== Drosophila melanogaster Proteasome subunit alpha type-7-1 (Prosalpha4) [P22769] ==

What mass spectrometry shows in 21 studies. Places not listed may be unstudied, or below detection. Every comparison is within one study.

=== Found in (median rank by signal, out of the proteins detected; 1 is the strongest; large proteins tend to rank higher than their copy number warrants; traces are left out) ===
* embryo | #150 of 1600 (1 study)
* testis | #320 of 5700 (1 study)
* preblastoderm embryo extract | #230 of 2500 (1 study)
* S2R+ cells | #350 of 4200 (1 study)
* S2 cells (Drosophila melanogaster with Cricket paralysis virus) | #230 of 1400 (1 study)
* S2 cells | #260 of 1400 (1 study)
* prepupa | #720 of 6900 (1 study)
* head | #740 of 4600 (4 studies, 340 to 1200)
* whole body | #650 of 3100 (3 studies, 470 to 720)
* midgut | #460 of 1400 (3 studies, 370 to 600)
* larva | #950 of 5100 (2 studies, 470 to 1400)
* flight muscle | #720 of 2200 (1 study)
* trachea | #410 of 700 (1 study)
* male accessory gland | #670 of 1500 (1 study)
* female reproductive tract | #740 of 1700 (1 study)

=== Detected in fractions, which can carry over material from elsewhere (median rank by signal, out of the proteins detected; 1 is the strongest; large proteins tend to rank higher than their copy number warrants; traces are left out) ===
* L2-4 cells, cytoplasm | #290 of 3300 (1 study)
* L2-4 cells, membranes | #360 of 3900 (1 study)
* L2-4 cells, soluble nuclear extract | #530 of 3800 (1 study)
* L2-4 cells, chromatin | #620 of 3400 (1 study)
* brain, mitochondria | #520 of 2000 (1 study)

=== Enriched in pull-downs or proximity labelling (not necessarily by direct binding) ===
* Golgi Mgat2-TurboID vs lacZ without TurboID [NeutrAvidin pull-downs of biotinylated proteins from fat body of Drosophila melanogaster larvae 6 h after wing imaginal disc ablation]: quantified only in Golgi Mgat2-TurboID (n=3)
* cytosolic V5-TurboID vs lacZ without TurboID [NeutrAvidin pull-downs of biotinylated proteins from fat body of Drosophila melanogaster larvae 6 h after wing imaginal disc ablation]: quantified only in cytosolic V5-TurboID (n=3)
* cytosolic V5-TurboID vs lacZ without TurboID [NeutrAvidin pull-downs of biotinylated proteins from fat body of non-ablated Drosophila melanogaster larvae, sampled at the 0 h time point]: quantified only in cytosolic V5-TurboID (n=3)